**ATPD ATP synthase subunit delta, chloroplastic, Arabidopsis thaliana [Q9SSS9]**

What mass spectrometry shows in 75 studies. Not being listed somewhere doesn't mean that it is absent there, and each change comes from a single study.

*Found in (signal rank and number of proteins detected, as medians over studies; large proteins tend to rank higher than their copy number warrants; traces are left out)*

- whole plant — no. 90 of 4600 (5 studies, 22 to 890)
- seedling (Arabidopsis thaliana with Actinacidiphila bryophytorum) — no. 75 of 2400 (1 study)
- seedling (Arabidopsis thaliana with Actinacidiphila cocklensis) — no. 77 of 2400 (1 study)
- leaf — no. 85 of 2100 (17 studies, middle half 45 to 120)
- rosette — no. 120 of 2500 (5 studies, 53 to 990)
- shoot — no. 160 of 4100 (6 studies, 55 to 1500)
- leaf epidermis — no. 220 of 3700 (1 study)
- seedling — no. 230 of 3800 (20 studies, middle half 77 to 420)
- leaf epidermis (Arabidopsis thaliana with Fusarium graminearum) — no. 250 of 3600 (1 study)
- seed — no. 1400 of 4600 (2 studies, 1000 to 1800)
- dry seed — no. 1500 of 2800 (1 study)
- root — no. 2000 of 5400 (2 studies, 680 to 3400)
- cell suspension culture — no. 2500 of 4800 (1 study)

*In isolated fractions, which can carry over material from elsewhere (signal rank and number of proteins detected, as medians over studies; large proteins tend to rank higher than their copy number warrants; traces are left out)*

- leaf, chloroplasts — no. 21 of 1400 (1 study)
- thylakoid, stroma lamellae — no. 12 of 410 (1 study)
- leaf, soluble fraction — no. 28 of 2000 (2 studies, 17 to 38)
- shoot, thylakoids — no. 38 of 2600 (1 study)
- leaf, thylakoid membranes — no. 32 of 1100 (3 studies, 27 to 41)
- leaf, plasmodesmata — no. 16 of 150 (1 study)
- leaf, thylakoid BN-PAGE band 1 — no. 37 of 460 (1 study)
- leaf, thylakoid BN-PAGE band 3 — no. 35 of 380 (1 study)
- leaf, cell wall — no. 86 of 2300 (1 study)
- leaf, thylakoid BN-PAGE band 2 — no. 45 of 440 (1 study)
- thylakoid, grana — no. 64 of 240 (1 study)
- leaf, membranes — no. 210 of 2000 (2 studies, 160 to 260)
- root, plasma membrane — no. 460 of 4800 (1 study)
- leaf, ammonium sulfate fraction — no. 250 of 1300 (1 study)

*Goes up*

- YFP-AFP2 overexpression vs Col-0 wild type — dry seeds of Arabidopsis thaliana — 2.5× (n=3)
- YFP-AFP2 overexpression vs dwa1 dwa2 double mutant, both in dwa1 dwa2 background — dry seeds of Arabidopsis thaliana — 3.6× (n=3)
- cold (5 °C, 7 days) in the dark vs 20 °C at standard light, both with dexamethasone — leaves of hydroponically grown Arabidopsis thaliana plants carrying dexamethasone-inducible Agrobacterium ipt (DEX:IPT) — 2.1×
- 72 h vs 48 h after imbibition — seeds of Arabidopsis thaliana Col-0 — 4.9× (n=3)
- Cvi-0 vs Col-0, imbibed seeds, polysomal fraction — seeds of Arabidopsis thaliana accession Cvi-0 vs seeds of Arabidopsis thaliana accession Col-0 — 2.9× (n=3)
- 8 h white light vs 0 h (etiolated) — whole seedlings of Arabidopsis thaliana Col-0 grown 3 days in the dark — 1.5× (n=3)
- 24 h white light vs 0 h (etiolated) — whole seedlings of Arabidopsis thaliana Col-0 grown 3 days in the dark — 3.8× (n=3)
- 48 h white light vs 0 h (etiolated) — whole seedlings of Arabidopsis thaliana Col-0 grown 3 days in the dark — 7.4× (n=3)
- 72 h white light vs 0 h (etiolated) — whole seedlings of Arabidopsis thaliana Col-0 grown 3 days in the dark — 10× (n=3)
- 96 h white light vs 0 h (etiolated) — whole seedlings of Arabidopsis thaliana Col-0 grown 3 days in the dark — 12× (n=3)
- light-grown vs dark-grown — Arabidopsis thaliana cell suspension cultures — 2.4× (n=4)

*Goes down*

- combined high light and chilling stress (72 h) vs control conditions, in Col-0 — rosette leaves of Arabidopsis thaliana Col-0 plants — 1.7× (n=3)
- iron deficiency vs control — rosette leaves of hydroponically grown Arabidopsis thaliana Col-0 plants — 1.6× (n=4)
- simultaneous copper and iron deficiency vs control — rosette leaves of hydroponically grown Arabidopsis thaliana Col-0 plants — 1.6× (n=4)
- gun1-101 clpc1 double mutant (20 days) vs wild type (11 days) — seedlings of Arabidopsis thaliana Col-0 — 3.2× (n=3)
- bpg2-2 mutant vs wild type — 3-day-old Arabidopsis thaliana seedlings — 2.4× (n=3)
- heterozygous uS10c deletion vs wild type — 3-day-old Arabidopsis thaliana seedlings — 1.8× (n=3)
- bpg2 mutant with heterozygous uS10c deletion vs wild type — 3-day-old Arabidopsis thaliana seedlings — 7.1× (n=3)
- 150 mM NaCl for 2 days vs untreated, in Col-0 — seedlings of Arabidopsis thaliana Col-0 — 1.8× (n=3)
- lincomycin vs untreated, in Col-0 — 6-day-old Arabidopsis thaliana Col-0 seedlings — 990× (n=3)
- lincomycin vs untreated, in gun1-102 mutant — 6-day-old Arabidopsis thaliana gun1-102 mutant seedlings — 690× (n=3)
- var1-1 mutant vs wild type, under cold stress at 12 °C — whole Arabidopsis thaliana plants — 8.8× (n=3)
- nitrogen starvation vs control with nitrogen — Arabidopsis thaliana Col-0 plants — 2.5× (n=4)
- carbon starvation vs control with carbon, in atg5 knockout — Arabidopsis thaliana plants — 1.9× (n=4)
- nitrogen starvation vs control with nitrogen, in atg5 knockout — Arabidopsis thaliana plants — 5.7× (n=4)
- carbon starvation vs control with carbon, in atg7 knockout — Arabidopsis thaliana plants — 1.7× (n=4); this study has 3 more such comparisons

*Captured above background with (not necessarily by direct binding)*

- YFP-PAD4 pull-down vs YFP alone — GFP-trap pull-downs from rosette leaves of Arabidopsis thaliana 6 h after Pf0-1 avrRps4 infiltration — 5.5× (n=4)
- SAG101-YFP pull-down vs YFP alone — GFP-trap pull-downs from rosette leaves of Arabidopsis thaliana 6 h after Pf0-1 avrRps4 infiltration — 8.1× (n=4)
- GAPCP1-GFP pull-down vs GFP alone — anti-GFP pull-downs of granule-enriched lysate from Arabidopsis thaliana seedlings grown in liquid culture at room temperature — 2.1× (n=4)
- TPLATE-GFP pull-down vs Col-0 control — anti-GFP pull-downs from 4-day-old Arabidopsis thaliana seedlings — quantified only in TPLATE-GFP (n=3)
- TPLATE-SWM-GFP pull-down vs Col-0 control — anti-GFP pull-downs from 4-day-old Arabidopsis thaliana seedlings — quantified only in TPLATE-SWM-GFP (n=3)
- ERC1-TurboID pull-down vs TurboID alone — streptavidin pull-downs of biotinylated proteins from Arabidopsis thaliana seedlings expressing TurboID — quantified only in ERC1-TurboID (n=3)

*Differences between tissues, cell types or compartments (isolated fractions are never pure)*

- purified trichomes vs trichome-depleted leaf — Arabidopsis thaliana — 41× lower (n=4)